# Sus scrofa NP_001127826.1 (actin-related protein 2)

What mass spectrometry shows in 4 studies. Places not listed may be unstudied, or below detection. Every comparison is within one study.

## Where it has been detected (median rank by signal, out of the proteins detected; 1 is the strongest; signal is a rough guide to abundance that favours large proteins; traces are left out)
• muscle satellite cells; rank 350 of 2700 (1 study)
• maxillary alveolar bone; rank 230 of 430 (1 study)
• mandibular alveolar bone; rank 230 of 400 (1 study)
• skeletal muscle; rank 910 of 2100 (1 study)
• heart; rank 950 of 1700 (1 study)
• skeletal muscle (thigh); rank 1100 of 1700 (1 study)

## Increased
• DMD exon 52 deletion vs wild type, younger than 1 week — skeletal muscle of domestic pigs — 2.6-fold (n=4)